**A8K8X0, cDNA FLJ75187, highly similar to Homo sapiens nap1 P120 in Homo sapiens**

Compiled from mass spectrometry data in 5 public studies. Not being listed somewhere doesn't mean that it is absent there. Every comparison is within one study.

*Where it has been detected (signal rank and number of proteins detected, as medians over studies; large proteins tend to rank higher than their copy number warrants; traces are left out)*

  T2 cells: #1100 of 4700 (1 study)
  T24 cells: #1200 of 5700 (1 study)
  coronary artery smooth muscle cells: #2000 of 4000 (1 study)
  blood platelets: #2400 of 4100 (1 study)
  gingival fibroblasts (Homo sapiens with Human alphaherpesvirus 1): #2800 of 5200 (1 study)